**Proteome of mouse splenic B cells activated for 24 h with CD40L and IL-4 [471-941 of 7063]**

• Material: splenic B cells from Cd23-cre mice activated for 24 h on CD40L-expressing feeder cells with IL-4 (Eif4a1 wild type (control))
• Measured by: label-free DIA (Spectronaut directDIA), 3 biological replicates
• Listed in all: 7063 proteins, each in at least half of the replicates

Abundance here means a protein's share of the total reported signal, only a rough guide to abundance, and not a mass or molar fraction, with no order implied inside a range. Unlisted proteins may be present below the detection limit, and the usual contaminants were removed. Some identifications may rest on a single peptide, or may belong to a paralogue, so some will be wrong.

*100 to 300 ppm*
symbol	accession	protein_name
Aacs	Q9D2R0	Acetoacetyl-CoA synthetase
Abcb6	Q9DC29	ATP-binding cassette sub-family B member 6
Abce1	P61222	ATP-binding cassette sub-family E member 1
Abcf1	Q6P542	ATP-binding cassette sub-family F member 1
Abcf2	Q99LE6	ATP-binding cassette sub-family F member 2
Acaca	Q5SWU9	Acetyl-CoA carboxylase 1
Acad9	Q8JZN5	Complex I assembly factor ACAD9, mitochondrial
Acadl	P51174	Long-chain specific acyl-CoA dehydrogenase, mitochondrial
Acat1	Q8QZT1	Acetyl-CoA acetyltransferase, mitochondrial
Acsf2	Q8VCW8	Medium-chain acyl-CoA ligase ACSF2, mitochondrial
Actg1	P63260	Actin, cytoplasmic 2
Actl6a	Q9Z2N8	Actin-like protein 6A
Adh5	P28474	Alcohol dehydrogenase class-3
Adsl	P54822	Adenylosuccinate lyase
Adss2	P46664	Adenylosuccinate synthetase isozyme 2
Aimp1	P31230	Aminoacyl tRNA synthase complex-interacting multifunctional protein 1
Ak2	Q9WTP6	Adenylate kinase 2, mitochondrial
Aldh18a1	Q9Z110	Delta-1-pyrroline-5-carboxylate synthase
Aldh9a1	Q9JLJ2	4-trimethylaminobutyraldehyde dehydrogenase
Alg13	Q9D8C3	UDP-N-acetylglucosamine transferase subunit ALG13
Alyref	O08583	THO complex subunit 4
Ankhd1	E9PUR0	Ankyrin repeat and KH domain-containing 1
Anp32e	P97822	Acidic leucine-rich nuclear phosphoprotein 32 family member E
Ap1b1	O35643	AP-1 complex subunit beta-1
Ap1m1	P35585	AP-1 complex subunit mu-1
Ap2b1	Q9DBG3	AP-2 complex subunit beta
Aprt	P08030	Adenine phosphoribosyltransferase
Aqr	Q8CFQ3	RNA helicase aquarius
Arcn1	Q5XJY5	Coatomer subunit delta
Arf1	P84078	ADP-ribosylation factor 1
Arhgap25	Q8BYW1	Rho GTPase-activating protein 25
Arhgap45	Q3TBD2	Rho GTPase-activating protein 45
Arhgef1	Q61210	Rho guanine nucleotide exchange factor 1
Arid1a	A2BH40	AT-rich interactive domain-containing protein 1A
Arpc5	Q9CPW4	Actin-related protein 2/3 complex subunit 5
Arpc5l	Q9D898	Actin-related protein 2/3 complex subunit 5-like protein
Atad3a	Q925I1	ATPase family AAA domain-containing protein 3A
Atp1a1	Q8VDN2	Sodium/potassium-transporting ATPase subunit alpha-1
Atp2a2	O55143	Sarcoplasmic/endoplasmic reticulum calcium ATPase 2
Atp2a3	Q64518	Sarcoplasmic/endoplasmic reticulum calcium ATPase 3
Atp5f1c	Q91VR2	ATP synthase F(1) complex subunit gamma, mitochondrial
Atp5mf	P56135	ATP synthase F(0) complex subunit f, mitochondrial
Atp5mg	Q9CPQ8	ATP synthase F(0) complex subunit g, mitochondrial
Atp5pb	Q9CQQ7	ATP synthase peripheral stalk subunit b, mitochondrial
Atp5pd	Q9DCX2	ATP synthase peripheral stalk subunit d, mitochondrial
Atp6v1a	P50516	V-type proton ATPase catalytic subunit A
Atp6v1b2	P62814	V-type proton ATPase subunit B, brain isoform
Atxn2l	Q7TQH0	Ataxin-2-like protein
Baz1b	Q9Z277	Tyrosine-protein kinase BAZ1B
Bclaf1	Q8K019	Bcl-2-associated transcription factor 1
Bin1	O08539	Myc box-dependent-interacting protein 1
Bms1	Q6PGF5	BMS1 homolog, ribosome assembly protein (Yeast)
Bop1	P97452	Ribosome biogenesis protein BOP1
Bub3	Q9WVA3	Mitotic checkpoint protein BUB3
Bysl	O54825	Bystin
Bzw2	Q91VK1	eIF5-mimic protein 1
Cacybp	Q9CXW3	Calcyclin-binding protein
Calm1/Calm2/Calm3	P0DP26	Calmodulin-1
Capza1	P47753	F-actin-capping protein subunit alpha-1
Cars1	Q9ER72	Cysteine--tRNA ligase, cytoplasmic
Cbln4	Q8BME9	Cerebellin-4
Cbx3	P23198	Chromobox protein homolog 3
Ccar2	Q8VDP4	Cell cycle and apoptosis regulator protein 2
Cd44	P15379	CD44 antigen
Cdc37	Q61081	Hsp90 co-chaperone Cdc37
Cdc5l	Q6A068	Cell division cycle 5-like protein
Cdv3	Q4VAA2	Protein CDV3
Clic4	Q9QYB1	Chloride intracellular channel protein 4
Clta	O08585	Clathrin light chain A
Cluh	Q5SW19	Clustered mitochondria protein homolog
Cmpk1	Q9DBP5	UMP-CMP kinase
Cndp2	Q9D1A2	Cytosolic non-specific dipeptidase
Cnot1	Q6ZQ08	CCR4-NOT transcription complex subunit 1
Col1a1	P11087	Collagen alpha-1(I) chain
Copb1	Q9JIF7	Coatomer subunit beta
Copb2	O55029	Coatomer subunit beta'
Copg1	Q9QZE5	Coatomer subunit gamma-1
Coro7	Q9D2V7	Coronin-7
Cox5a	P12787	Cytochrome c oxidase subunit 5A, mitochondrial
Cox6c	Q9CPQ1	Cytochrome c oxidase subunit 6C
Cpsf6	Q6NVF9	Cleavage and polyadenylation specificity factor subunit 6
Cr1l	Q64735	Complement component receptor 1-like protein
Csde1	Q91W50	Cold shock domain-containing protein E1
Csk	P41241	Tyrosine-protein kinase CSK
Ctbp1	O88712	C-terminal-binding protein 1
Cul4b	A2A432	Cullin-4B
Cyc1	Q9D0M3	Cytochrome c1, heme protein, mitochondrial
Cyp51a1	Q8K0C4	Lanosterol 14-alpha demethylase
Dbnl	Q62418	Drebrin-like protein
Dcps	Q9DAR7	m7GpppX diphosphatase
Ddost	O54734	Dolichyl-diphosphooligosaccharide--protein glycosyltransferase 48 kDa subunit
Ddx18	Q8K363	ATP-dependent RNA helicase DDX18
Ddx23	D3Z0M9	DEAD (Asp-Glu-Ala-Asp) box polypeptide 23
Ddx27	Q921N6	Probable ATP-dependent RNA helicase DDX27
Ddx42	Q810A7	ATP-dependent RNA helicase DDX42
Ddx46	Q569Z5	Probable ATP-dependent RNA helicase DDX46
Ddx6	P54823	Probable ATP-dependent RNA helicase DDX6
Dis3	Q9CSH3	Exosome complex exonuclease RRP44
Dlat	Q8BMF4	Dihydrolipoyllysine-residue acetyltransferase component of pyruvate dehydrogenase complex, mitochondrial
Dld	O08749	Dihydrolipoyl dehydrogenase, mitochondrial
Dlst	Q9D2G2	Dihydrolipoyllysine-residue succinyltransferase component of 2-oxoglutarate dehydrogenase complex, mitochondrial
Dnaja1	P63037	DnaJ homolog subfamily A member 1
Dnaja2	Q9QYJ0	DnaJ homolog subfamily A member 2
Dnajc8	Q6NZB0	DnaJ homolog subfamily C member 8
Dnajc9	Q91WN1	DnaJ homolog subfamily C member 9
Dnm1l	Q8K1M6	Dynamin-1-like protein
Dnm2	P39054	Dynamin-2
Dock8	Q8C147	Dedicator of cytokinesis protein 8
Dpp3	Q99KK7	Dipeptidyl peptidase 3
Dpysl2	O08553	Dihydropyrimidinase-related protein 2
Drg1	P32233	Developmentally-regulated GTP-binding protein 1
Eci1	P42125	Enoyl-CoA delta isomerase 1, mitochondrial
Edc4	Q3UJB9	Enhancer of mRNA-decapping protein 4
Eea1	Q8BL66	Early endosome antigen 1
Efl1	Q8C0D5	Elongation factor-like GTPase 1
Ehd1	Q9WVK4	EH domain-containing protein 1
Eif1	P48024	Eukaryotic translation initiation factor 1
Eif2a	Q8BJW6	Eukaryotic translation initiation factor 2A
Eif2s3x	Q9Z0N1	Eukaryotic translation initiation factor 2 subunit 3, X-linked
Eif2s3y	Q9Z0N2	Eukaryotic translation initiation factor 2 subunit 3, Y-linked
Eif3h	Q91WK2	Eukaryotic translation initiation factor 3 subunit H
Eif3j1	Q3UGC7	Eukaryotic translation initiation factor 3 subunit J-A
Eif3m	Q99JX4	Eukaryotic translation initiation factor 3 subunit M
Eif4g2	Q62448	Eukaryotic translation initiation factor 4 gamma 2
Eif4h	Q9WUK2	Eukaryotic translation initiation factor 4H
Eif5	P59325	Eukaryotic translation initiation factor 5
Eif5b	Q05D44	Eukaryotic translation initiation factor 5B
Eif6	O55135	Eukaryotic translation initiation factor 6
Elac2	Q80Y81	Zinc phosphodiesterase ELAC protein 2
Elmo1	Q8BPU7	Engulfment and cell motility protein 1
Eml4	Q3UMY5	Echinoderm microtubule-associated protein-like 4
Epb41l2	O70318	Band 4.1-like protein 2
Ephx1	Q9D379	Epoxide hydrolase 1
Erap1	Q9EQH2	Endoplasmic reticulum aminopeptidase 1
Erp29	P57759	Endoplasmic reticulum resident protein 29
Esd	Q9R0P3	S-formylglutathione hydrolase
Etfa	Q99LC5	Electron transfer flavoprotein subunit alpha, mitochondrial
Etfb	Q9DCW4	Electron transfer flavoprotein subunit beta
Ewsr1	Q61545	RNA-binding protein EWS
Farsa	Q8C0C7	Phenylalanine--tRNA ligase alpha subunit
Farsb	Q9WUA2	Phenylalanine--tRNA ligase beta subunit
Fdps	Q920E5	Farnesyl pyrophosphate synthase
Fen1	P39749	Flap endonuclease 1
Fkbp3	Q62446	Peptidyl-prolyl cis-trans isomerase FKBP3
Fmnl1	Q9JL26	Formin-like protein 1
Fnbp1	Q80TY0	Formin-binding protein 1
Ftsj3	Q9DBE9	pre-rRNA 2'-O-ribose RNA methyltransferase FTSJ3
G6pdx	Q00612	Glucose-6-phosphate 1-dehydrogenase X
Gar1	Q9CY66	H/ACA ribonucleoprotein complex subunit 1
Gimap4	Q99JY3	GTPase IMAP family member 4
Glod4	Q9CPV4	Glyoxalase domain-containing protein 4
Glrx3	Q9CQM9	Glutaredoxin-3
Gls	D3Z7P3	Glutaminase kidney isoform, mitochondrial
Gmps	Q3THK7	GMP synthase [glutamine-hydrolyzing]
Gnai2	P08752	Guanine nucleotide-binding protein G(i) subunit alpha-2
Gnl3	Q8CI11	Guanine nucleotide-binding protein-like 3
Got1	P05201	Aspartate aminotransferase, cytoplasmic
Gpd2	Q64521	Glycerol-3-phosphate dehydrogenase, mitochondrial
Gpx1	P11352	Glutathione peroxidase 1
Grap	Q9CX99	GRB2-related adapter protein
Grb2	Q60631	Growth factor receptor-bound protein 2
Gsn	P13020	Gelsolin
Gspt1	Q8R050	Eukaryotic peptide chain release factor GTP-binding subunit ERF3A
Gstp1	P19157	Glutathione S-transferase P 1
H2-DMb1	P35737	Class II histocompatibility antigen, M beta 1 chain
Hadhb	Q99JY0	Trifunctional enzyme subunit beta, mitochondrial
Hars1	Q61035	Histidine--tRNA ligase, cytoplasmic
Hdac1	O09106	Histone deacetylase 1
Hdgf	P51859	Hepatoma-derived growth factor
Hint1	P70349	Adenosine 5'-monophosphoramidase HINT1
Hk1	P17710	Hexokinase-1
Hmga1	P17095	High mobility group protein HMG-I/HMG-Y
Hnrnpdl	Q9Z130	Heterogeneous nuclear ribonucleoprotein D-like
Hnrnpul1	Q8VDM6	Heterogeneous nuclear ribonucleoprotein U-like protein 1
Hnrnpul2	Q00PI9	Heterogeneous nuclear ribonucleoprotein U-like protein 2
Hprt1	P00493	Hypoxanthine-guanine phosphoribosyltransferase
Huwe1	Q7TMY8	E3 ubiquitin-protein ligase HUWE1
Icam1	P13597	Intercellular adhesion molecule 1
Ide	Q9JHR7	Insulin-degrading enzyme
Idh3a	Q9D6R2	Isocitrate dehydrogenase [NAD] subunit alpha, mitochondrial
Il16	O54824	Pro-interleukin-16
Ilf2	Q9CXY6	Interleukin enhancer-binding factor 2
Immt	Q8CAQ8	MICOS complex subunit Mic60
Impa1	O55023	Inositol monophosphatase 1
Ipo4	Q8VI75	Importin-4
Ipo7	Q9EPL8	Importin-7
Irf4	Q64287	Interferon regulatory factor 4
Isyna1	Q9JHU9	Inositol-3-phosphate synthase 1
Khdrbs1	Q60749	KH domain-containing, RNA-binding, signal transduction-associated protein 1
Kif5b	Q61768	Kinesin-1 heavy chain
Kpna2	P52293	Importin subunit alpha-1
Kpna3	O35344	Importin subunit alpha-4
Ktn1	Q61595	Kinectin
Lap3	Q9CPY7	Cytosol aminopeptidase
Larp1	Q6ZQ58	La-related protein 1
Larp4	Q8BWW4	La-related protein 4
Lig1	P37913	DNA ligase 1
Lnpep	Q8C129	Leucyl-cystinyl aminopeptidase
Lonp1	Q8CGK3	Lon protease homolog, mitochondrial
Lrrc47	Q505F5	Leucine-rich repeat-containing protein 47
Lrrc59	Q922Q8	Leucine-rich repeat-containing protein 59
Macf1	Q9QXZ0	Microtubule-actin cross-linking factor 1, isoforms 1/2/3/4
Magoh	P61327	Protein mago nashi homolog
Map2k1	P31938	Dual specificity mitogen-activated protein kinase kinase 1
Map2k2	Q63932	Dual specificity mitogen-activated protein kinase kinase 2
Map4	P27546	Microtubule-associated protein 4
Map4k1	P70218	Mitogen-activated protein kinase kinase kinase kinase 1
Mapk1	P63085	Mitogen-activated protein kinase 1
Mapre1	Q61166	Microtubule-associated protein RP/EB family member 1
Marcksl1	P28667	MARCKS-related protein
Mcm4	P49717	DNA replication licensing factor MCM4
Mdn1	A2ANY6	Midasin
Mndal	D0QMC3	Myeloid cell nuclear differentiation antigen-like protein
Mogs	Q80UM7	Mannosyl-oligosaccharide glucosidase
Mrto4	Q9D0I8	mRNA turnover protein 4 homolog
Msto1	Q2YDW2	Protein misato homolog 1
Mta2	Q9R190	Metastasis-associated protein MTA2
Mtap	Q9CQ65	S-methyl-5'-thioadenosine phosphorylase
Mtco2	P00405	Cytochrome c oxidase subunit 2
Mtdh	Q80WJ7	Protein LYRIC
Mtrex	Q9CZU3	Exosome RNA helicase MTR4
Myl6	Q60605	Myosin light polypeptide 6
Naa15	Q80UM3	N-alpha-acetyltransferase 15, NatA auxiliary subunit
Nampt	Q99KQ4	Nicotinamide phosphoribosyltransferase
Nap1l4	Q78ZA7	Nucleosome assembly protein 1-like 4
Nars1	Q8BP47	Asparagine--tRNA ligase, cytoplasmic
Nat10	Q8K224	RNA cytidine acetyltransferase
Ndufa4	Q62425	Cytochrome c oxidase subunit NDUFA4
Ndufs1	Q91VD9	NADH-ubiquinone oxidoreductase 75 kDa subunit, mitochondrial
Ndufs2	Q91WD5	NADH dehydrogenase [ubiquinone] iron-sulfur protein 2, mitochondrial
Nfkb1	P25799	Nuclear factor NF-kappa-B p105 subunit
Nifk	Q91VE6	MKI67 FHA domain-interacting nucleolar phosphoprotein
Nmt1	O70310	Glycylpeptide N-tetradecanoyltransferase 1
Nol6	Q8R5K4	Nucleolar protein 6
Npepps	Q11011	Puromycin-sensitive aminopeptidase
Npm3	Q9CPP0	Nucleoplasmin-3
Nrdc	Q8BHG1	Nardilysin
Nsf	P46460	Vesicle-fusing ATPase
Nudt21	Q9CQF3	Cleavage and polyadenylation specificity factor subunit 5
Nup133	Q8R0G9	Nuclear pore complex protein Nup133
Nup153	E9Q3G8	Nuclear pore complex protein Nup153
Nup155	Q99P88	Nuclear pore complex protein Nup155
Nup205	B9EJ54	Nucleoporin 205
Nup210	Q9QY81	Nuclear pore membrane glycoprotein 210
Nup214	Q80U93	Nuclear pore complex protein Nup214
Nup85	Q8R480	Nuclear pore complex protein Nup85
Nup93	Q8BJ71	Nuclear pore complex protein Nup93
Nup98	Q6PFD9	Nuclear pore complex protein Nup98-Nup96
Oat	P29758	Ornithine aminotransferase, mitochondrial
Ogdh	Q60597	2-oxoglutarate dehydrogenase complex component E1
Ogt	Q8CGY8	UDP-N-acetylglucosamine--peptide N-acetylglucosaminyltransferase 110 kDa subunit
Ola1	Q9CZ30	Obg-like ATPase 1
Pabpn1	Q8CCS6	Polyadenylate-binding protein 2
Pak2	Q8CIN4	Serine/threonine-protein kinase PAK 2
Pdcd6ip	Q9WU78	Programmed cell death 6-interacting protein
Pdha1	P35486	Pyruvate dehydrogenase E1 component subunit alpha, somatic form, mitochondrial
Pdhb	Q9D051	Pyruvate dehydrogenase E1 component subunit beta, mitochondrial
Pds5a	Q6A026	Sister chromatid cohesion protein PDS5 homolog A
Pds5b	Q4VA53	Sister chromatid cohesion protein PDS5 homolog B
Pgls	Q9CQ60	6-phosphogluconolactonase
Pitrm1	Q8K411	Presequence protease, mitochondrial
Plec	Q9QXS1	Plectin
Pml	Q60953	Protein PML
Pno1	Q9CPS7	RNA-binding protein PNO1
Pnp	P23492	Purine nucleoside phosphorylase
Pold1	P52431	DNA polymerase delta catalytic subunit
Poldip3	Q8BG81	Polymerase delta-interacting protein 3
Polr2a	P08775	DNA-directed RNA polymerase II subunit RPB1
Polr2b	Q8CFI7	DNA-directed RNA polymerase II subunit RPB2
Ppa1	Q9D819	Inorganic pyrophosphatase
Ppm1g	Q61074	Protein phosphatase 1G
Ppp1ca	P62137	Serine/threonine-protein phosphatase PP1-alpha catalytic subunit
Ppp1cc	P63087	Serine/threonine-protein phosphatase PP1-gamma catalytic subunit
Ppp1r7	Q3UM45	Protein phosphatase 1 regulatory subunit 7
Ppp2ca	P63330	Serine/threonine-protein phosphatase 2A catalytic subunit alpha isoform
Prdx2	Q61171	Peroxiredoxin-2
Prdx3	P20108	Thioredoxin-dependent peroxide reductase, mitochondrial
Prdx5	P99029	Peroxiredoxin-5, mitochondrial
Prep	Q9QUR6	Prolyl endopeptidase
Prex1	Q69ZK0	Phosphatidylinositol 3,4,5-trisphosphate-dependent Rac exchanger 1 protein
Prkcb	P68404	Protein kinase C beta type
Prkcd	P28867	Protein kinase C delta type
Prkcsh	O08795	Glucosidase 2 subunit beta
Prmt1	Q9JIF0	Protein arginine N-methyltransferase 1
Prmt5	Q8CIG8	Protein arginine N-methyltransferase 5
Prpf31	Q8CCF0	U4/U6 small nuclear ribonucleoprotein Prp31
Prpf6	Q91YR7	Pre-mRNA-processing factor 6
Prps1	Q9D7G0	Ribose-phosphate pyrophosphokinase 1
Prrc2c	Q3TLH4	Protein PRRC2C
Psat1	Q99K85	Phosphoserine aminotransferase
Psma2	P49722	Proteasome subunit alpha type-2
Psma6	Q9QUM9	Proteasome subunit alpha type-6
Psmb1	O09061	Proteasome subunit beta type-1
Psmb10	O35955	Proteasome subunit beta type-10
Psmb2	Q9R1P3	Proteasome subunit beta type-2
Psmb3	Q9R1P1	Proteasome subunit beta type-3
Psmb4	P99026	Proteasome subunit beta type-4
Psmb6	Q60692	Proteasome subunit beta type-6
Psmb8	P28063	Proteasome subunit beta type-8
Psmc1	P62192	26S proteasome regulatory subunit 4
Psmc3	O88685	26S proteasome regulatory subunit 6A
Psmc4	P54775	26S proteasome regulatory subunit 6B
Psmc5	P62196	26S proteasome regulatory subunit 8
Psmc6	P62334	26S proteasome regulatory subunit 10B
Psmd1	Q3TXS7	26S proteasome non-ATPase regulatory subunit 1
Psmd12	Q9D8W5	26S proteasome non-ATPase regulatory subunit 12
Psmd13	Q9WVJ2	26S proteasome non-ATPase regulatory subunit 13
Psmd14	O35593	26S proteasome non-ATPase regulatory subunit 14
Psmd5	Q8BJY1	26S proteasome non-ATPase regulatory subunit 5
Psmd6	Q99JI4	26S proteasome non-ATPase regulatory subunit 6
Psmd8	Q9CX56	26S proteasome non-ATPase regulatory subunit 8
Ptges3	Q9R0Q7	Prostaglandin E synthase 3
Ptk2b	Q9QVP9	Protein-tyrosine kinase 2-beta
Pum3	Q8BKS9	Pumilio homolog 3
Qars1	Q8BML9	Glutamine--tRNA ligase
Rab10	P61027	Ras-related protein Rab-10
Rab11b	P46638	Ras-related protein Rab-11B
Rab14	Q91V41	Ras-related protein Rab-14
Rab21	P35282	Ras-related protein Rab-21
Rab5a	Q9CQD1	Ras-related protein Rab-5A
Rad23b	P54728	UV excision repair protein RAD23 homolog B
Ranbp2	Q9ERU9	E3 SUMO-protein ligase RanBP2
Rbm25	B2RY56	RNA-binding protein 25
Rbm3	O89086	RNA-binding protein 3
Rbm39	Q8VH51	RNA-binding protein 39
Rbm8a	Q9CWZ3	RNA-binding protein 8A
Rcc1	Q8VE37	Regulator of chromosome condensation
Rel	P15307	Proto-oncogene c-Rel
Rhoa	Q9QUI0	Transforming protein RhoA
Rnh1	Q91VI7	Ribonuclease inhibitor
Rpa1	Q8VEE4	Replication protein A 70 kDa DNA-binding subunit
Rpl22l1	Q9D7S7	Ribosomal protein eL22-like 1
Rpl29	P47915	Large ribosomal subunit protein eL29
Rpl36	P47964	Large ribosomal subunit protein eL36
Rpl36a	P83882	Large ribosomal subunit protein eL42
Rplp1	P47955	Large ribosomal subunit protein P1
Rps27	Q6ZWU9	Small ribosomal subunit protein eS27
Rps27l	Q6ZWY3	Small ribosomal subunit protein eS27-like
Rrbp1	Q99PL5	Ribosome-binding protein 1
Rrm1	P07742	Ribonucleoside-diphosphate reductase large subunit
Rrp12	Q6P5B0	RRP12-like protein
Rrp1b	Q91YK2	Ribosomal RNA processing protein 1 homolog B
Rrp9	Q91WM3	U3 small nucleolar RNA-interacting protein 2
Rrs1	Q9CYH6	Ribosome biogenesis regulatory protein homolog
Rtcb	Q99LF4	RNA-splicing ligase RtcB homolog
Rttn	Q8R4Y8	Rotatin
Sae1	Q9R1T2	SUMO-activating enzyme subunit 1
Safb	D3YXK2	Scaffold attachment factor B1
Safb2	Q80YR5	Scaffold attachment factor B2
Samsn1	P57725	SAM domain-containing protein SAMSN-1
Sar1b	Q9CQC9	Small COPII coat GTPase SAR1B
Sars1	P26638	Serine--tRNA ligase, cytoplasmic
Sart1	Q9Z315	U4/U6.U5 tri-snRNP-associated protein 1
Sart3	Q9JLI8	Spliceosome associated factor 3, U4/U6 recycling protein
Sdha	Q8K2B3	Succinate dehydrogenase [ubiquinone] flavoprotein subunit, mitochondrial
Sec24c	G3X972	Sec24-related gene family, member C (S. cerevisiae)
Sec31a	Q3UPL0	Protein transport protein Sec31A
Septin1	P42209	Septin-1
Septin6	Q9R1T4	Septin-6
Septin7	O55131	Septin-7
Sf1	Q64213	Splicing factor 1
Sf3a3	Q9D554	Splicing factor 3A subunit 3
Sf3b6	P59708	Splicing factor 3B subunit 6
Sh3kbp1	Q8R550	SH3 domain-containing kinase-binding protein 1
Shmt1	P50431	Serine hydroxymethyltransferase, cytosolic
Slc25a11	Q9CR62	Mitochondrial 2-oxoglutarate/malate carrier protein
Slc25a12	Q8BH59	Electrogenic aspartate/glutamate antiporter SLC25A12, mitochondrial
Slc25a4	P48962	ADP/ATP translocase 1
Slc3a2	P10852	Amino acid transporter heavy chain SLC3A2
Smap2	Q7TN29	Stromal membrane-associated protein 2
Smarca4	Q3TKT4	SWI/SNF-related matrix-associated actin-dependent regulator of chromatin subfamily A member 4
Smarcc1	P97496	SWI/SNF complex subunit SMARCC1
Smc1a	Q9CU62	Structural maintenance of chromosomes protein 1A
Smc3	Q9CW03	Structural maintenance of chromosomes protein 3
Smchd1	Q6P5D8	Structural maintenance of chromosomes flexible hinge domain-containing protein 1
Smu1	Q3UKJ7	WD40 repeat-containing protein SMU1
Snrnp40	Q6PE01	U5 small nuclear ribonucleoprotein 40 kDa protein
Snrnp70	Q62376	U1 small nuclear ribonucleoprotein 70 kDa
Snrpe	P62305	Small nuclear ribonucleoprotein E
Snrpg	P62309	Small nuclear ribonucleoprotein G
Snw1	Q9CSN1	SNW domain-containing protein 1
Son	Q9QX47	Protein SON
Sp100	O35892	Nuclear autoantigen Sp-100
Sp110	Q8BVK9	Sp110 nuclear body protein
Sri	Q6P069	Sorcin
Srrt	Q99MR6	Serrate RNA effector molecule homolog
Srsf4	Q8VE97	Serine/arginine-rich splicing factor 4
Srsf5	O35326	Serine/arginine-rich splicing factor 5
Srsf6	Q3TWW8	Serine/arginine-rich splicing factor 6
Srsf7	Q8BL97	Serine/arginine-rich splicing factor 7
Stat1	P42225	Signal transducer and activator of transcription 1
Stat3	P42227	Signal transducer and activator of transcription 3
Stat5b	P42232	Signal transducer and activator of transcription 5B
Strap	Q9Z1Z2	Serine-threonine kinase receptor-associated protein
Sucla2	Q9Z2I9	Succinate--CoA ligase [ADP-forming] subunit beta, mitochondrial
Suclg2	Q9Z2I8	Succinate--CoA ligase [GDP-forming] subunit beta, mitochondrial
Sugt1	Q9CX34	Protein SGT1 homolog
Sumo3	Q9Z172	Small ubiquitin-related modifier 3
Supt6h	Q62383	Transcription elongation factor SPT6
Syk	P48025	Tyrosine-protein kinase SYK
Sympk	Q80X82	Symplekin
Taf15	Q8BQ46	TAF15 RNA polymerase II, TATA box binding protein (TBP)-associated factor
Tango2	P54797	Transport and Golgi organization 2 homolog
Taok3	Q8BYC6	Serine/threonine-protein kinase TAO3
Tap1	P21958	Antigen peptide transporter 1
Tap2	P36371	Antigen peptide transporter 2
Tapbp	Q9R233	Tapasin
Tars1	Q9D0R2	Threonine--tRNA ligase 1, cytoplasmic
Tbl3	Q8C4J7	Transducin beta-like protein 3
Tcea1	P10711	Transcription elongation factor A protein 1
Tcerg1	Q8CGF7	Transcription elongation regulator 1
Tfg	Q9Z1A1	TFG protein
Tfrc	Q62351	Transferrin receptor protein 1
Thop1	Q8C1A5	Thimet oligopeptidase
Thumpd1	Q99J36	THUMP domain-containing protein 1
Tnpo1	Q8BFY9	Transportin-1
Tomm34	Q9CYG7	Mitochondrial import receptor subunit TOM34
Top1	Q04750	DNA topoisomerase 1
Top2a	Q01320	DNA topoisomerase 2-alpha
Top2b	Q64511	DNA topoisomerase 2-beta
Tor1aip1	Q921T2	Torsin-1A-interacting protein 1
Tpm4	Q6IRU2	Tropomyosin alpha-4 chain
Tpp2	Q64514	Tripeptidyl-peptidase 2
Tpt1	P63028	Translationally-controlled tumor protein
Tra2b	P62996	Transformer-2 protein homolog beta
Traf1	P39428	TNF receptor-associated factor 1
Trap1	Q9CQN1	Heat shock protein 75 kDa, mitochondrial
Trnt1	Q8K1J6	CCA tRNA nucleotidyltransferase 1, mitochondrial
Tsn	Q62348	Translin
Tsr1	Q5SWD9	Pre-rRNA-processing protein TSR1 homolog
Tubb6	Q922F4	Tubulin beta-6 chain
Txnl1	Q8CDN6	Thioredoxin-like protein 1
Txnrd1	Q9JMH6	Thioredoxin reductase 1, cytoplasmic
U2af1	Q9D883	Splicing factor U2AF 35 kDa subunit
U2af1l4	Q8BGJ9	Splicing factor U2AF 26 kDa subunit
U2surp	Q6NV83	U2 snRNP-associated SURP motif-containing protein
Uba2	Q9Z1F9	SUMO-activating enzyme subunit 2
Ubap2l	Q80X50	Ubiquitin-associated protein 2-like
Ube2d2	P62838	Ubiquitin-conjugating enzyme E2 D2
Ube2i	P63280	SUMO-conjugating enzyme UBC9
Ube2k	P61087	Ubiquitin-conjugating enzyme E2 K
Ube2v2	Q9D2M8	Ubiquitin-conjugating enzyme E2 variant 2
Ubr4	A2AN08	E3 ubiquitin-protein ligase UBR4
Ubtf	P25976	Nucleolar transcription factor 1
Uggt1	Q6P5E4	UDP-glucose:glycoprotein glucosyltransferase 1
Uhrf1	Q8VDF2	E3 ubiquitin-protein ligase UHRF1
Umps	P13439	Uridine 5'-monophosphate synthase
Upf1	Q9EPU0	Regulator of nonsense transcripts 1
Usp14	Q9JMA1	Ubiquitin carboxyl-terminal hydrolase 14
Usp5	P56399	Ubiquitin carboxyl-terminal hydrolase 5
Usp7	Q6A4J8	Ubiquitin carboxyl-terminal hydrolase 7
Utp14a	Q640M1	U3 small nucleolar RNA-associated protein 14 homolog A
Utp20	Q5XG71	Small subunit processome component 20 homolog
Utp4	Q8R2N2	U3 small nucleolar RNA-associated protein 4 homolog
Vapa	Q9WV55	Vesicle-associated membrane protein-associated protein A
Vdac3	Q60931	Non-selective voltage-gated ion channel VDAC3
Vps35	Q9EQH3	Vacuolar protein sorting-associated protein 35
Wars1	P32921	Tryptophan--tRNA ligase, cytoplasmic
Was	P70315	Actin nucleation-promoting factor WAS
Wbp11	Q923D5	WW domain-binding protein 11
Wdr12	Q9JJA4	Ribosome biogenesis protein WDR12
Wdr3	Q8BHB4	WD repeat-containing protein 3
Wdr36	Q3TA68	WD repeat domain 36
Wdr43	Q6ZQL4	WD repeat-containing protein 43
Wipf1	Q8K1I7	WAS/WASL-interacting protein family member 1
Xpo5	Q924C1	Exportin-5
Xrn2	Q9DBR1	5'-3' exoribonuclease 2
Yars1	Q91WQ3	Tyrosine--tRNA ligase, cytoplasmic
Ywhag	P61982	14-3-3 protein gamma
Ywhah	P68510	14-3-3 protein eta
Zpr1	Q62384	Zinc finger protein ZPR1